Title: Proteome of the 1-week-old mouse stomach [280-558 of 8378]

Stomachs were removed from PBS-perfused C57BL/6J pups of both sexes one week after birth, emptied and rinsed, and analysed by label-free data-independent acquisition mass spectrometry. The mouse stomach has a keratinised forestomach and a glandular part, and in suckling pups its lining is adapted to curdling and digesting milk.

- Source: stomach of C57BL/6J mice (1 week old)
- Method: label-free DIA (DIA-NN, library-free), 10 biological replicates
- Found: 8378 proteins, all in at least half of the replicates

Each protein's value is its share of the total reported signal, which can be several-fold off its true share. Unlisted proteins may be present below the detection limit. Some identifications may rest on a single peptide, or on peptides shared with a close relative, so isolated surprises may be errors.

symbol	share (%)
Etfb	0.05
Gstp1	0.05
Ncl	0.05
Itgb1	0.05
Etfa	0.05
Rpl24	0.05
Cap1	0.049
Lmnb1	0.049
Sfn	0.049
Park7	0.049
Rpl28	0.049
Otoa	0.048
Acat1	0.048
Ndufa4	0.048
Ezr	0.048
Rpl32	0.048
Ehd2	0.048
Banf1	0.048
Rpl23a	0.048
Ywhab	0.047
Hint1	0.047
Arpc4	0.047
Rab11b	0.047
Tln1	0.047
Rps29	0.046
Atp5if1	0.046
Apoa1	0.046
Vat1	0.046
Eef1d	0.046
Rps17	0.046
Arf4	0.046
Srsf6	0.046
Gsta2	0.046
Got2	0.045
Eef1g	0.045
Tpm3-rs7	0.045
Ttr	0.045
H1-1	0.045
Rpl21	0.045
Hsp90aa1	0.045
Rpl36a	0.045
Rpl31	0.045
Atp5pf	0.044
Clic1	0.044
Hmgb2	0.044
Rab1a	0.044
Ddx5	0.044
Cbln4	0.044
Cel	0.044
Rpn1	0.044
Serpina1d	0.044
Ptpro	0.043
Anxa1	0.043
Rpl18a	0.043
Prdx6	0.043
Ghrl	0.043
Cotl1	0.042
Rpl19	0.042
Psma1	0.042
Abracl	0.042
Atp5f1d	0.042
Taldo1	0.042
Ywhaq	0.041
Pgc	0.041
Ddost	0.041
Calu	0.041
Hnrnpc	0.04
Uqcrfs1	0.04
Pabpc1	0.04
Arpc3	0.04
Atp2a2	0.04
Dpysl2	0.04
Fbn1	0.04
Hspa9	0.04
Ces2c	0.04
Hnrnph1	0.04
Uqcrc1	0.04
Gpi	0.04
Rbm3	0.039
Actr2	0.039
Atp5me	0.039
Snrpb	0.039
Krt18	0.039
Rpl5	0.039
Dmkn	0.039
Gnai2	0.038
Pygb	0.038
Rcn3	0.038
Cpb1	0.038
Pla2r1	0.038
Col4a2	0.038
Rpl29	0.038
Ptbp1	0.038
Pebp1	0.038
Pgm5	0.038
Anp32b	0.037
Srsf1	0.037
Tgfbi	0.037
Cpa1	0.037
Ssr1	0.037
Atp5f1e	0.037
Ppp2ca	0.037
Smtn	0.037
Acot2	0.037
Rps23	0.037
Ppp1ca	0.037
Rsu1	0.037
Flnc	0.037
Gna13	0.036
Ly6g6c	0.036
Crip1	0.036
Rpl38	0.036
Syncrip	0.036
Atox1	0.036
Dlst	0.036
Hspg2	0.036
Snrpe	0.036
Akr1a1	0.036
Ctsd	0.035
Dlat	0.035
Dync1h1	0.035
Bgn	0.035
Lpp	0.035
Hspa1a	0.035
Ywhag	0.035
Hdlbp	0.034
Cmpk1	0.034
Cfl2	0.034
Tgm3	0.034
Sdhb	0.034
Pmp2	0.034
Glud1	0.034
Nid1	0.034
Fh	0.034
Ube2n	0.034
Capza2	0.034
Fus	0.033
Fkbp1a	0.033
Psip1	0.033
Rab14	0.033
Tmpo	0.033
Ppp2r1a	0.032
Krt15	0.032
Uqcrc2	0.032
Pgd	0.032
Pa2g4	0.032
Hnrnpl	0.032
Uba1	0.032
Capzb	0.032
Tubb2a	0.032
Serpinb3a	0.032
Cyc1	0.032
Prss2	0.031
Anxa10	0.031
Canx	0.031
Mettl13	0.031
Pdia4	0.031
Pcbp2	0.031
Akr1e2	0.031
Serpinb12	0.03
Sri	0.03
Tpt1	0.03
Psma6	0.03
Akr1b1	0.03
Coro1c	0.03
Sumo2	0.03
Cct6a	0.03
Lrrc59	0.029
Gm5591	0.029
Atp1b1	0.029
Nqo1	0.029
Lcp1	0.029
Clta	0.029
Psmb2	0.029
Uqcrq	0.029
Pdha1	0.029
Cyb5r3	0.029
Psca	0.029
Ilk	0.029
Cct3	0.029
Atp5mg	0.028
Psma4	0.028
Rps24	0.028
Uqcrb	0.028
Ldhb	0.028
Aldh6a1	0.028
Blmh	0.028
Mcam	0.028
Ogdh	0.028
Actr3	0.028
Khdrbs1	0.028
Lasp1	0.028
Sec61b	0.028
Rbbp7	0.028
Anxa4	0.027
Crip2	0.027
Trim28	0.027
Pafah1b2	0.027
Postn	0.027
Cyb5a	0.027
Oxct1	0.027
Gnb1	0.027
Aldh1a1	0.027
Cttn	0.027
Hk1	0.027
Ugt1a6	0.027
Arpc2	0.027
Suclg1	0.027
Cstb	0.027
Pgls	0.027
Rab10	0.027
Bdh1	0.027
Cela2a	0.027
Cct7	0.027
Stt3a	0.026
Ahsg	0.026
Apoa4	0.026
Srsf7	0.026
H2ac21	0.026
Dld	0.026
Nono	0.026
Naca	0.026
Tmem109	0.026
Arpc5	0.026
Marcks	0.026
Lgals4	0.026
Snd1	0.026
Psme1	0.026
Ahcy	0.026
Krtap13-1	0.026
Myadm	0.026
Rrbp1	0.026
Psmb1	0.026
Rab5b	0.026
Cct5	0.026
Phb2	0.026
Cnn3	0.026
Pfkp	0.026
Ckap4	0.025
Mapk1	0.025
Tardbp	0.025
Rpn2	0.025
Ctnna1	0.025
Prdx3	0.025
Tufm	0.025
Sh3bgrl	0.025
Surf4	0.025
Plec	0.025
Fn1	0.025
Pcna	0.025
Cnbp	0.025
Uqcr10	0.025
Esd	0.025
Dpysl3	0.025
Eif4h	0.025
Rps15	0.025
Myof	0.024
Psma7	0.024
Ptpn18	0.024
Iqgap1	0.024
Cct2	0.024
Lims1	0.024
Dcn	0.024
Ssr4	0.024
Ap2s1	0.024
Tmed10	0.024
Sptan1	0.024
Lman1	0.024
Rbmx	0.024
Ctsb	0.024
Glo1	0.024
Rnh1	0.024
Pgrmc1	0.024
Slmap	0.024
Scp2	0.024
Ganab	0.024
Copa	0.024
Set	0.024
Serbp1	0.024